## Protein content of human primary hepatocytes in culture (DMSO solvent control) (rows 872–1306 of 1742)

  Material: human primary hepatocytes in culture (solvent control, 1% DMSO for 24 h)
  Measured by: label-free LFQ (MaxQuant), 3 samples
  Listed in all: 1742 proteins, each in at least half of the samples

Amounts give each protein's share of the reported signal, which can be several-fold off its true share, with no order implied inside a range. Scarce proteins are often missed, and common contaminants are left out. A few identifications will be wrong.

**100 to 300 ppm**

| gene name | description |
| --- | --- |
| AARS1 | Alanine--tRNA ligase, cytoplasmic |
| ACSM3 | Acyl-coenzyme A synthetase ACSM3, mitochondrial |
| ADHFE1 | Hydroxyacid-oxoacid transhydrogenase, mitochondrial |
| AK1 | Adenylate kinase isoenzyme 1 |
| AP2B1 | AP-2 complex subunit beta |
| ARCN1 | Coatomer subunit delta |
| ARF5 | ADP-ribosylation factor 5 |
| ARL8B | ADP-ribosylation factor-like protein 8B |
| ARPC1A | Actin-related protein 2/3 complex subunit 1A |
| ARPC2 | Actin-related protein 2/3 complex subunit 2 |
| ARPC4 | Actin-related protein 2/3 complex subunit 4 |
| ASPH | Aspartyl/asparaginyl beta-hydroxylase |
| ATIC | Bifunctional purine biosynthesis protein ATIC |
| ATP5IF1 | ATPase inhibitor, mitochondrial |
| BSG | Basigin |
| C8orf82 | UPF0598 protein C8orf82 |
| CALD1 | Caldesmon |
| CAPN1 | Calpain-1 catalytic subunit |
| CAPNS1 | Calpain small subunit 1 |
| CKAP4 | Cytoskeleton-associated protein 4 |
| CLU | Clusterin |
| CNN3 | Calponin-3 |
| COA6 | Cytochrome c oxidase assembly factor 6 homolog |
| COPA | Coatomer subunit alpha |
| COPB1 | Coatomer subunit beta |
| COPB2 | Coatomer subunit beta' |
| COX8A | Cytochrome c oxidase subunit 8A, mitochondrial |
| CPT1A | Carnitine O-palmitoyltransferase 1, liver isoform |
| CYB5R1 | NADH-cytochrome b5 reductase 1 |
| CYP27A1 | Sterol 26-hydroxylase, mitochondrial |
| CYP4F2 | Cytochrome P450 4F2 |
| CYP8B1 | 7-alpha-hydroxycholest-4-en-3-one 12-alpha-hydroxylase |
| DAD1 | Dolichyl-diphosphooligosaccharide--protein glycosyltransferase subunit DAD1 |
| DARS1 | Aspartate--tRNA ligase, cytoplasmic |
| DLAT | Dihydrolipoyllysine-residue acetyltransferase component of pyruvate dehydrogenase complex, mitochondrial |
| DNAJA1 | DnaJ homolog subfamily A member 1 |
| DNPEP | Aspartyl aminopeptidase |
| ECHDC1 | Ethylmalonyl-CoA decarboxylase |
| EHD2 | EH domain-containing protein 2 |
| EIF2S3/EIF2S3B | Eukaryotic translation initiation factor 2 subunit 3 |
| EIF3B | Eukaryotic translation initiation factor 3 subunit B |
| EIF3C/EIF3CL | Eukaryotic translation initiation factor 3 subunit C |
| EIF3I | Eukaryotic translation initiation factor 3 subunit I |
| EIF4H | Eukaryotic translation initiation factor 4H |
| EPRS1 | Bifunctional glutamate/proline--tRNA ligase |
| ERG28 | Ergosterol biosynthetic protein 28 homolog |
| ESYT1 | Extended synaptotagmin-1 |
| FAM114A1 | Protein NOXP20 |
| FKBP1A | Peptidyl-prolyl cis-trans isomerase FKBP1A |
| FTH1 | Ferritin heavy chain |
| G6PD | Glucose-6-phosphate 1-dehydrogenase |
| GCLM | Glutamate--cysteine ligase regulatory subunit |
| GGACT | Gamma-glutamylaminecyclotransferase |
| GLRX5 | Glutaredoxin-related protein 5, mitochondrial |
| GLS2 | Glutaminase liver isoform, mitochondrial |
| GMPPB | Mannose-1-phosphate guanylyltransferase catalytic subunit beta |
| GNB1 | Guanine nucleotide-binding protein G(I)/G(S)/G(T) subunit beta-1 |
| GSR | Glutathione reductase, mitochondrial |
| GYS2 | Glycogen [starch] synthase, liver |
| HACD3 | Very-long-chain (3R)-3-hydroxyacyl-CoA dehydratase 3 |
| HDLBP | Vigilin |
| HEBP2 | Heme-binding protein 2 |
| HIGD1A | HIG1 domain family member 1A, mitochondrial |
| HMGCS1 | Hydroxymethylglutaryl-CoA synthase, cytoplasmic |
| HNRNPA3 | Heterogeneous nuclear ribonucleoprotein A3 |
| HNRNPH2 | Heterogeneous nuclear ribonucleoprotein H2 |
| HPGD | 15-hydroxyprostaglandin dehydrogenase [NAD(+)] |
| HSPA4 | Heat shock 70 kDa protein 4 |
| IARS2 | Isoleucine--tRNA ligase, mitochondrial |
| ICAM1 | Intercellular adhesion molecule 1 |
| IMMT | MICOS complex subunit MIC60 |
| ITGA1 | Integrin alpha-1 |
| ITGB1 | Integrin beta-1 |
| LACTB2 | Endoribonuclease LACTB2 |
| LTA4H | Leukotriene A-4 hydrolase |
| MACROD1 | ADP-ribose glycohydrolase MACROD1 |
| MANF | Mesencephalic astrocyte-derived neurotrophic factor |
| MGLL | Monoglyceride lipase |
| MGMT | Methylated-DNA--protein-cysteine methyltransferase |
| MIX23 | Protein MIX23 |
| MOGS | Mannosyl-oligosaccharide glucosidase |
| MSMO1 | Methylsterol monooxygenase 1 |
| MT-ATP8 | ATP synthase F(0) complex subunit 8 |
| MTDH | Protein LYRIC |
| NAPA | Alpha-soluble NSF attachment protein |
| NAXE | NAD(P)H-hydrate epimerase |
| NDRG1 | Protein NDRG1 |
| NDUFA11 | NADH dehydrogenase [ubiquinone] 1 alpha subcomplex subunit 11 |
| NDUFA12 | NADH dehydrogenase [ubiquinone] 1 alpha subcomplex subunit 12 |
| NDUFA3 | NADH dehydrogenase [ubiquinone] 1 alpha subcomplex subunit 3 |
| NDUFB3 | NADH dehydrogenase [ubiquinone] 1 beta subcomplex subunit 3 |
| NDUFC2/NDUFC2-KCTD14 | NADH dehydrogenase [ubiquinone] 1 subunit C2 |
| NDUFS4 | NADH dehydrogenase [ubiquinone] iron-sulfur protein 4, mitochondrial |
| NMRK1 | Nicotinamide riboside kinase 1 |
| OAT | Ornithine aminotransferase, mitochondrial |
| OCIAD1 | OCIA domain-containing protein 1 |
| OCIAD2 | OCIA domain-containing protein 2 |
| OPLAH | 5-oxoprolinase |
| PAPSS2 | Bifunctional 3'-phosphoadenosine 5'-phosphosulfate synthase 2 |
| PCBP2 | Poly(rC)-binding protein 2 |
| PCMT1 | Protein-L-isoaspartate(D-aspartate) O-methyltransferase |
| PDHA1 | Pyruvate dehydrogenase E1 component subunit alpha, somatic form, mitochondrial |
| PDXK | Pyridoxal kinase |
| PEMT | Phosphatidylethanolamine N-methyltransferase |
| PGM3 | Phosphoacetylglucosamine mutase |
| PLA2G12B | Group XIIB secretory phospholipase A2-like protein |
| PLPBP | Pyridoxal phosphate homeostasis protein |
| PPP1CB | Serine/threonine-protein phosphatase PP1-beta catalytic subunit |
| PPP2CB/PPP2CA | Serine/threonine-protein phosphatase 2A catalytic subunit beta isoform |
| PSMB5 | Proteasome subunit beta type-5 |
| PSMB6 | Proteasome subunit beta type-6 |
| PSMC1 | 26S proteasome regulatory subunit 4 |
| PSMC5 | 26S proteasome regulatory subunit 8 |
| PSMC6 | 26S proteasome regulatory subunit 10B |
| PSMD11 | 26S proteasome non-ATPase regulatory subunit 11 |
| PSMD13 | 26S proteasome non-ATPase regulatory subunit 13 |
| PSMD14 | 26S proteasome non-ATPase regulatory subunit 14 |
| PSMD2 | 26S proteasome non-ATPase regulatory subunit 2 |
| PSMD3 | 26S proteasome non-ATPase regulatory subunit 3 |
| PSMD4 | 26S proteasome non-ATPase regulatory subunit 4 |
| PSMD6 | 26S proteasome non-ATPase regulatory subunit 6 |
| PSMD7 | 26S proteasome non-ATPase regulatory subunit 7 |
| RAB18 | Ras-related protein Rab-18 |
| RANBP1 | Ran-specific GTPase-activating protein |
| RARS1 | Arginine--tRNA ligase, cytoplasmic |
| RBP5 | Retinol-binding protein 5 |
| RDH11 | Retinol dehydrogenase 11 |
| RHOA | Transforming protein RhoA |
| RNPEP | Aminopeptidase B |
| RTCB | RNA-splicing ligase RtcB homolog |
| SAR1A | Small COPII coat GTPase SAR1A |
| SCARB1 | Scavenger receptor class B member 1 |
| SCLY | Selenocysteine lyase |
| SEC11A | Signal peptidase complex catalytic subunit SEC11A |
| SEC61B | Protein transport protein Sec61 subunit beta |
| SEPHS2 | Selenide, water dikinase 2 |
| SERPINA3 | Alpha-1-antichymotrypsin |
| SH3BGRL3 | SH3 domain-binding glutamic acid-rich-like protein 3 |
| SLC39A7 | Zinc transporter SLC39A7 |
| SPCS3 | Signal peptidase complex subunit 3 |
| SRPRB | Signal recognition particle receptor subunit beta |
| SSB | Lupus La protein |
| STBD1 | Starch-binding domain-containing protein 1 |
| STIP1 | Stress-induced-phosphoprotein 1 |
| STOML2 | Stomatin-like protein 2, mitochondrial |
| SUOX | Sulfite oxidase, mitochondrial |
| SYNCRIP | Heterogeneous nuclear ribonucleoprotein Q |
| TAPBP | Tapasin |
| TARS1 | Threonine--tRNA ligase 1, cytoplasmic |
| TAT | Tyrosine aminotransferase |
| TFG | Protein TFG |
| THEM6 | Protein THEM6 |
| TIMM8B | Mitochondrial import inner membrane translocase subunit Tim8 B |
| TMEM14C | Transmembrane protein 14C |
| TOMM70 | Mitochondrial import receptor subunit TOM70 |
| TPMT | Thiopurine S-methyltransferase |
| TXNRD1 | Thioredoxin reductase 1, cytoplasmic |
| UBE2L3/UBE2L5 | Ubiquitin-conjugating enzyme E2 L3 |
| UFM1 | Ubiquitin-fold modifier 1 |
| UGT1A1 | UDP-glucuronosyltransferase 1A1 |
| UGT2A3 | UDP-glucuronosyltransferase 2A3 |
| VAPB | Vesicle-associated membrane protein-associated protein B/C |
| VIL1 | Villin-1 |
| VTN | Vitronectin |
| XDH | Xanthine dehydrogenase/oxidase |
| XRCC6 | X-ray repair cross-complementing protein 6 |

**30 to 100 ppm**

| symbol | protein |
| --- | --- |
| A1CF | APOBEC1 complementation factor |
| ABCE1 | ATP-binding cassette sub-family E member 1 |
| ACLY | ATP-citrate synthase |
| ACOX3 | Peroxisomal acyl-coenzyme A oxidase 3 |
| ACP2 | Lysosomal acid phosphatase |
| ACSF2 | Medium-chain acyl-CoA ligase ACSF2, mitochondrial |
| ACTR1A | Alpha-centractin |
| ACTR2 | Actin-related protein 2 |
| ADSS1 | Adenylosuccinate synthetase isozyme 1 |
| AFG3L2 | Mitochondrial inner membrane m-AAA protease component AFG3L2 |
| AFMID | Kynurenine formamidase |
| AGPAT2 | 1-acyl-sn-glycerol-3-phosphate acyltransferase beta |
| AGT | Angiotensinogen |
| AIMP1 | Aminoacyl tRNA synthase complex-interacting multifunctional protein 1 |
| AIMP2 | Aminoacyl tRNA synthase complex-interacting multifunctional protein 2 |
| ALDOC | Fructose-bisphosphate aldolase C |
| AMACR | Alpha-methylacyl-CoA racemase |
| AMT | Aminomethyltransferase, mitochondrial |
| ANPEP | Aminopeptidase N |
| ANXA1 | Annexin A1 |
| ANXA11 | Annexin A11 |
| AP1B1 | AP-1 complex subunit beta-1 |
| AP2A2 | AP-2 complex subunit alpha-2 |
| APOD | Apolipoprotein D |
| APOH | Beta-2-glycoprotein 1 |
| ARHGAP1 | Rho GTPase-activating protein 1 |
| ARPC1B | Actin-related protein 2/3 complex subunit 1B |
| ARPC3 | Actin-related protein 2/3 complex subunit 3 |
| ARSL | Arylsulfatase L |
| ATL3 | Atlastin-3 |
| ATP6V1B2 | V-type proton ATPase subunit B, brain isoform |
| BCL2L13 | Bcl-2-like protein 13 |
| BID | BH3-interacting domain death agonist |
| BPNT1 | 3'(2'),5'-bisphosphate nucleotidase 1 |
| C3 | Complement C3 |
| CACYBP | Calcyclin-binding protein |
| CAMK2D/CAMK2B/CAMK2G | Calcium/calmodulin-dependent protein kinase type II subunit delta |
| CAPZA2 | F-actin-capping protein subunit alpha-2 |
| CCDC47 | PAT complex subunit CCDC47 |
| CHCHD2/CHCHD2P9 | Coiled-coil-helix-coiled-coil-helix domain-containing protein 2 |
| CHCHD3 | MICOS complex subunit MIC19 |
| CHDH | Choline dehydrogenase, mitochondrial |
| CLIC1 | Chloride intracellular channel protein 1 |
| CLIC4 | Chloride intracellular channel protein 4 |
| CLTA | Clathrin light chain A |
| CLUH | Clustered mitochondria protein homolog |
| CMAS | N-acylneuraminate cytidylyltransferase |
| CNBP | CCHC-type zinc finger nucleic acid binding protein |
| CNP | 2',3'-cyclic-nucleotide 3'-phosphodiesterase |
| COASY | Bifunctional coenzyme A synthase |
| COPE | Coatomer subunit epsilon |
| COQ9 | Ubiquinone biosynthesis protein COQ9, mitochondrial |
| CORO1B | Coronin-1B |
| CPOX | Oxygen-dependent coproporphyrinogen-III oxidase, mitochondrial |
| CRK | Adapter molecule crk |
| CTNNA1 | Catenin alpha-1 |
| CTNND1 | Catenin delta-1 |
| CTSA | Lysosomal protective protein |
| CYP1A2 | Cytochrome P450 1A2 |
| DDB1 | DNA damage-binding protein 1 |
| DDX1 | ATP-dependent RNA helicase DDX1 |
| DDX39B | Spliceosome RNA helicase DDX39B |
| DECR2 | Peroxisomal 2,4-dienoyl-CoA reductase [(3E)-enoyl-CoA-producing] |
| DIABLO | Diablo IAP-binding mitochondrial protein |
| DIAPH1 | Protein diaphanous homolog 1 |
| DNAJB11 | DnaJ homolog subfamily B member 11 |
| DPP3 | Dipeptidyl peptidase 3 |
| DPYSL2 | Dihydropyrimidinase-related protein 2 |
| DUSP3 | Dual specificity protein phosphatase 3 |
| EDF1 | Endothelial differentiation-related factor 1 |
| EIF1 | Eukaryotic translation initiation factor 1 |
| EIF1AX/EIF1AY | Eukaryotic translation initiation factor 1A, X-chromosomal |
| EIF2S2 | Eukaryotic translation initiation factor 2 subunit 2 |
| EIF3A | Eukaryotic translation initiation factor 3 subunit A |
| EIF3D | Eukaryotic translation initiation factor 3 subunit D |
| EIF3G | Eukaryotic translation initiation factor 3 subunit G |
| EIF3H | Eukaryotic translation initiation factor 3 subunit H |
| EIF3K | Eukaryotic translation initiation factor 3 subunit K |
| EIF3L | Eukaryotic translation initiation factor 3 subunit L |
| EIF4E | Eukaryotic translation initiation factor 4E |
| EIF4G1 | Eukaryotic translation initiation factor 4 gamma 1 |
| EIF5 | Eukaryotic translation initiation factor 5 |
| ELOB | Elongin-B |
| ELOC | Elongin-C |
| EML4 | Echinoderm microtubule-associated protein-like 4 |
| ERAP1 | Endoplasmic reticulum aminopeptidase 1 |
| ERLIN1 | Erlin-1 |
| FDFT1 | Squalene synthase |
| FDX1 | Adrenodoxin, mitochondrial |
| FDXR | NADPH:adrenodoxin oxidoreductase, mitochondrial |
| FECH | Ferrochelatase, mitochondrial |
| FERMT2 | Fermitin family homolog 2 |
| FGA | Fibrinogen alpha chain |
| FGG | Fibrinogen gamma chain |
| FGGY | FGGY carbohydrate kinase domain-containing protein |
| FN3K | Fructosamine-3-kinase |
| FUBP1 | Far upstream element-binding protein 1 |
| FUCA1 | Tissue alpha-L-fucosidase |
| FXN | Frataxin, mitochondrial |
| GAA | Lysosomal alpha-glucosidase |
| GALNT2 | Polypeptide N-acetylgalactosaminyltransferase 2 |
| GARS1 | Glycine--tRNA ligase |
| GART | Trifunctional purine biosynthetic protein adenosine-3 |
| GBP1 | Guanylate-binding protein 1 |
| GC | Vitamin D-binding protein |
| GFPT1 | Glutamine--fructose-6-phosphate aminotransferase [isomerizing] 1 |
| GGCT | Gamma-glutamylcyclotransferase |
| GGH | Gamma-glutamyl hydrolase |
| GLUL | Glutamine synthetase |
| GNE | Bifunctional UDP-N-acetylglucosamine 2-epimerase/N-acetylmannosamine kinase |
| GNG12 | Guanine nucleotide-binding protein G(I)/G(S)/G(O) subunit gamma-12 |
| GPHN | Gephyrin |
| GSDMD | Gasdermin-D |
| GSPT1 | Eukaryotic peptide chain release factor GTP-binding subunit ERF3A |
| GYG2 | Glycogenin-2 |
| H1-0 | Histone H1.0 |
| HAL | Histidine ammonia-lyase |
| HDAC6 | Protein deacetylase HDAC6 |
| HNRNPAB | Heterogeneous nuclear ribonucleoprotein A/B |
| HOGA1 | 4-hydroxy-2-oxoglutarate aldolase, mitochondrial |
| HPRT1 | Hypoxanthine-guanine phosphoribosyltransferase |
| HSD3B7 | 3 beta-hydroxysteroid dehydrogenase type 7 |
| IDH3A | Isocitrate dehydrogenase [NAD] subunit alpha, mitochondrial |
| ILK | Scaffold protein ILK |
| IMPDH2 | Inosine-5'-monophosphate dehydrogenase 2 |
| KARS1 | Lysine--tRNA ligase |
| KGD4 | Alpha-ketoglutarate dehydrogenase component 4 |
| KHSRP | Far upstream element-binding protein 2 |
| KPNB1 | Importin subunit beta-1 |
| KRTCAP2 | Dolichyl-diphosphooligosaccharide--protein glycosyltransferase subunit KCP2 |
| KYNU | Kynureninase |
| L2HGDH | L-2-hydroxyglutarate dehydrogenase, mitochondrial |
| LARS1 | Leucine--tRNA ligase, cytoplasmic |
| LMNA | Prelamin-A/C |
| LPCAT3 | Lysophospholipid acyltransferase 5 |
| LRPPRC | Leucine-rich PPR motif-containing protein, mitochondrial |
| LRRC47 | Leucine-rich repeat-containing protein 47 |
| M6PR | Cation-dependent mannose-6-phosphate receptor |
| MAIP1 | m-AAA protease-interacting protein 1, mitochondrial |
| MAP2K1 | Dual specificity mitogen-activated protein kinase kinase 1 |
| MAP4 | Microtubule-associated protein 4 |
| MAT2A | S-adenosylmethionine synthase isoform type-2 |
| MAT2B | Methionine adenosyltransferase 2 subunit beta |
| MEMO1 | Protein MEMO1 |
| MESD | LRP chaperone MESD |
| MLYCD | Malonyl-CoA decarboxylase, mitochondrial |
| MMAA | Methylmalonic aciduria type A protein, mitochondrial |
| MOV10 | Helicase MOV-10 |
| MT-ND2 | NADH-ubiquinone oxidoreductase chain 2 |
| MT-ND4 | NADH-ubiquinone oxidoreductase chain 4 |
| MTCH1 | Mitochondrial carrier homolog 1 |
| MVD | Diphosphomevalonate decarboxylase |
| MVK | Mevalonate kinase |
| NAP1L1 | Nucleosome assembly protein 1-like 1 |
| NAT8 | N-acetyltransferase 8 |
| NAXD | ATP-dependent (S)-NAD(P)H-hydrate dehydratase |
| NDUFA2 | NADH dehydrogenase [ubiquinone] 1 alpha subcomplex subunit 2 |
| NDUFA6 | NADH dehydrogenase [ubiquinone] 1 alpha subcomplex subunit 6 |
| NDUFA7 | NADH dehydrogenase [ubiquinone] 1 alpha subcomplex subunit 7 |
| NDUFB6 | NADH dehydrogenase [ubiquinone] 1 beta subcomplex subunit 6 |
| NIPSNAP3A | Protein NipSnap homolog 3A |
| NONO | Non-POU domain-containing octamer-binding protein |
| NSDHL | Sterol-4-alpha-carboxylate 3-dehydrogenase, decarboxylating |
| NT5DC1 | 5'-nucleotidase domain-containing protein 1 |
| OGDH | 2-oxoglutarate dehydrogenase complex component E1 |
| OPA1 | Dynamin-like GTPase OPA1, mitochondrial |
| OSBP | Oxysterol-binding protein 1 |
| PAFAH1B2 | Platelet-activating factor acetylhydrolase IB subunit alpha2 |
| PARVA | Alpha-parvin |
| PDCD6 | Programmed cell death protein 6 |
| PDHB | Pyruvate dehydrogenase E1 component subunit beta, mitochondrial |
| PGAM5 | Serine/threonine-protein phosphatase PGAM5, mitochondrial |
| PHPT1 | 14 kDa phosphohistidine phosphatase |
| PITPNB | Phosphatidylinositol transfer protein beta isoform |
| PMPCA | Mitochondrial-processing peptidase subunit alpha |
| PMVK | Phosphomevalonate kinase |
| POFUT1 | GDP-fucose protein O-fucosyltransferase 1 |
| PPP1R7 | Protein phosphatase 1 regulatory subunit 7 |
| PRKAA1 | 5'-AMP-activated protein kinase catalytic subunit alpha-1 |
| PRKAG1 | 5'-AMP-activated protein kinase subunit gamma-1 |
| PRKAR1A | cAMP-dependent protein kinase type I-alpha regulatory subunit |
| PRODH2 | Hydroxyproline dehydrogenase |
| PRPSAP2 | Phosphoribosyl pyrophosphate synthase-associated protein 2 |
| PRRC1 | Protein PRRC1 |
| PSMC2 | 26S proteasome regulatory subunit 7 |
| PSMC3 | 26S proteasome regulatory subunit 6A |
| PSMC4 | 26S proteasome regulatory subunit 6B |
| PSMD12 | 26S proteasome non-ATPase regulatory subunit 12 |
| PTER | N-acetyltaurine hydrolase |
| PYGB | Glycogen phosphorylase, brain form |
| QARS1 | Glutamine--tRNA ligase |
| RAB1B | Ras-related protein Rab-1B |
| RAB8A/RAB8B | Ras-related protein Rab-8A |
| RBBP9 | Serine hydrolase RBBP9 |
| RER1 | Protein RER1 |
| RETSAT | All-trans-retinol 13,14-reductase |
| RHOB | Rho-related GTP-binding protein RhoB |
| RMDN2 | Regulator of microtubule dynamics protein 2 |
| RPL31 | Large ribosomal subunit protein eL31 |
| RPS23 | Small ribosomal subunit protein uS12 |
| SACM1L | Phosphatidylinositol-3-phosphatase SAC1 |
| SBDS | Ribosome maturation protein SBDS |
| SDSL | Serine dehydratase-like |
| SEC24C | Protein transport protein Sec24C |
| SEPTIN2 | Septin-2 |
| SEPTIN7 | Septin-7 |
| SERBP1 | SERPINE1 mRNA-binding protein 1 |
| SERPINB1 | Leukocyte elastase inhibitor |
| SERPINC1 | Antithrombin-III |
| SFXN2 | Sideroflexin-2 |
| SFXN5 | Sideroflexin-5 |
| SHPK | Sedoheptulokinase |
| SIGMAR1 | Sigma non-opioid intracellular receptor 1 |
| SKP1 | S-phase kinase-associated protein 1 |
| SLC22A1 | Solute carrier family 22 member 1 |
| SLCO1B1 | Solute carrier organic anion transporter family member 1B1 |
| SLIRP | SRA stem-loop-interacting RNA-binding protein, mitochondrial |
| SNRPB/SNRPN | Small nuclear ribonucleoprotein-associated proteins B and B' |
| SNRPD2 | Small nuclear ribonucleoprotein Sm D2 |
| SNRPD3 | Small nuclear ribonucleoprotein Sm D3 |
| SNX3 | Sorting nexin-3 |
| SRP9 | Signal recognition particle 9 kDa protein |
| SRPRA | Signal recognition particle receptor subunit alpha |
| SRSF1 | Serine/arginine-rich splicing factor 1 |
| SRSF2 | Serine/arginine-rich splicing factor 2 |
| SRSF7 | Serine/arginine-rich splicing factor 7 |
| STAT3 | Signal transducer and activator of transcription 3 |
| STEAP3 | Metalloreductase STEAP3 |
| STRAP | Serine-threonine kinase receptor-associated protein |
| STT3B | Dolichyl-diphosphooligosaccharide--protein glycosyltransferase subunit STT3B |
| SUCLA2 | Succinate--CoA ligase [ADP-forming] subunit beta, mitochondrial |
| SULT1B1 | Sulfotransferase 1B1 |
| SULT1E1 | Sulfotransferase 1E1 |
| SUMF2 | Inactive C-alpha-formylglycine-generating enzyme 2 |
| SYNJ2BP | Synaptojanin-2-binding protein |
| TACO1 | Translational activator of cytochrome c oxidase 1 |
| THNSL1 | Threonine synthase-like 1 |
| TIMM44 | Mitochondrial import inner membrane translocase subunit TIM44 |
| TJP2 | Tight junction protein 2 |
| TLN1 | Talin-1 |
| TM9SF2 | Transmembrane 9 superfamily member 2 |
| TMED4 | Transmembrane emp24 domain-containing protein 4 |
| TMEM33 | Transmembrane protein 33 |
| TMX1 | Thioredoxin-related transmembrane protein 1 |
| TPD52 | Tumor protein D52 |
| TPD52L2 | Tumor protein D54 |
| TPP2 | Tripeptidyl-peptidase 2 |
| TRAM1 | Translocating chain-associated membrane protein 1 |
| TSTD1 | Thiosulfate:glutathione sulfurtransferase |
| TTLL12 | Tubulin--tyrosine ligase-like protein 12 |
| TTN | Titin |
| TXN2 | Thioredoxin, mitochondrial |
| TXNL1 | Thioredoxin-like protein 1 |
| UAP1 | UDP-N-acetylhexosamine pyrophosphorylase |
| UCHL3 | Ubiquitin carboxyl-terminal hydrolase isozyme L3 |
| UFL1 | E3 UFM1-protein ligase 1 |
| UROD | Uroporphyrinogen decarboxylase |
| USO1 | General vesicular transport factor p115 |
| USP5 | Ubiquitin carboxyl-terminal hydrolase 5 |
| VAPA | Vesicle-associated membrane protein-associated protein A |
| VARS1 | Valine--tRNA ligase |
| VCL | Vinculin |
| VKORC1L1 | Vitamin K epoxide reductase complex subunit 1-like protein 1 |
| VNN1 | Pantetheinase |
| VPS29 | Vacuolar protein sorting-associated protein 29 |
| VPS35 | Vacuolar protein sorting-associated protein 35 |
| VTA1 | Vacuolar protein sorting-associated protein VTA1 homolog |
| XYLB | Xylulose kinase |
| YBX1 | Y-box-binding protein 1 |